== PTPMT1 (Phosphatidylglycerophosphatase and protein-tyrosine phosphatase 1), Drosophila melanogaster ==

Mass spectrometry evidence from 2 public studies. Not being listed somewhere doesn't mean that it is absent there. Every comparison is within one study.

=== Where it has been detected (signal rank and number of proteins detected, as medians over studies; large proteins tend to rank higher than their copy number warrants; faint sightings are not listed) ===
- larva; rank 2900 of 5000 (1 study)
- prepupa; rank 3500 of 6900 (1 study)

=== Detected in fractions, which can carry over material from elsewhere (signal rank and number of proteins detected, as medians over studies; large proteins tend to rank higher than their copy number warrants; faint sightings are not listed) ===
- S2 cells, lipid droplets; rank 880 of 4100 (1 study)